## Arabidopsis thaliana FKBP19 Peptidyl-prolyl cis-trans isomerase FKBP19, chloroplastic [Q9LYR5]

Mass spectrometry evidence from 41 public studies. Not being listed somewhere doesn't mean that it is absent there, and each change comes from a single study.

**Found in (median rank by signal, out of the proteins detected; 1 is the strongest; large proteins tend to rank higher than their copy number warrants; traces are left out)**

rosette	no. 640 of 4600 (2 studies, 580 to 690)
leaf	no. 840 of 2600 (11 studies, middle half 760 to 950)
leaf epidermis (Arabidopsis thaliana with Fusarium graminearum)	no. 1100 of 3600 (1 study)
leaf epidermis	no. 1300 of 3700 (1 study)
whole plant	no. 1500 of 4800 (4 studies, 810 to 2600)
shoot	no. 1600 of 4400 (5 studies, 1000 to 2000)
seedling	no. 1800 of 4800 (14 studies, middle half 1100 to 2500)

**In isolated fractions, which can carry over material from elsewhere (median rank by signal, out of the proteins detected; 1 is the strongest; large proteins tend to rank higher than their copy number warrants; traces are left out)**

shoot, thylakoids	no. 250 of 2600 (1 study)
chloroplasts	no. 460 of 3700 (1 study)
leaf, thylakoid membranes	no. 270 of 1100 (2 studies, 250 to 290)
leaf, chloroplasts	no. 310 of 1400 (1 study)

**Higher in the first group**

whole seedlings of Arabidopsis thaliana Col-0 grown 3 days in the dark | 12 h white light vs 0 h (etiolated) | 1.6x (n=3)
whole seedlings of Arabidopsis thaliana Col-0 grown 3 days in the dark | 24 h white light vs 0 h (etiolated) | 3.5x (n=3)
whole seedlings of Arabidopsis thaliana Col-0 grown 3 days in the dark | 48 h white light vs 0 h (etiolated) | 4.7x (n=3)
whole seedlings of Arabidopsis thaliana Col-0 grown 3 days in the dark | 72 h white light vs 0 h (etiolated) | 6.4x (n=3)
whole seedlings of Arabidopsis thaliana Col-0 grown 3 days in the dark | 96 h white light vs 0 h (etiolated) | 7.1x (n=3)

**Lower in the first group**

rosette leaves of hydroponically grown Arabidopsis thaliana Col-0 plants | iron deficiency vs control | 1.6x (n=4)
rosette leaves of hydroponically grown Arabidopsis thaliana Col-0 plants | simultaneous copper and iron deficiency vs control | 1.8x (n=4)
leaves of 28-day-old Arabidopsis thaliana plants | pNHP1 line vs wild type | 1.6x (n=3)
leaves of 28-day-old Arabidopsis thaliana plants | pNHP2 line vs wild type | 1.5x (n=3)
seedlings of Arabidopsis thaliana Col-0 | gun1-101 clpc1 double mutant (20 days) vs wild type (11 days) | 2.6x (n=3)
whole Arabidopsis thaliana plants | var1-1 mutant vs wild type, at 22 °C | 2.7x (n=3)
whole Arabidopsis thaliana plants | var1-1 mutant vs wild type, under cold stress at 12 °C | quantified only in WT cold (n=3)
shoots of 14-day-old Arabidopsis thaliana seedlings grown on MS Gelzan plates | proUBQ10::sfGFP-MfnG (OMY-producing) vs wild type | 2.3x (n=3)
Arabidopsis thaliana plants | carbon starvation vs control with carbon, in atg5 knockout | 4.2x (n=4)
Arabidopsis thaliana plants | nitrogen starvation vs control with nitrogen, in atg5 knockout | 5.5x (n=4)
Arabidopsis thaliana plants | carbon starvation vs control with carbon, in atg7 knockout | 2.7x (n=4)
Arabidopsis thaliana plants | nitrogen starvation vs control with nitrogen, in atg7 knockout | 4.5x (n=4); this study has 2 more such comparisons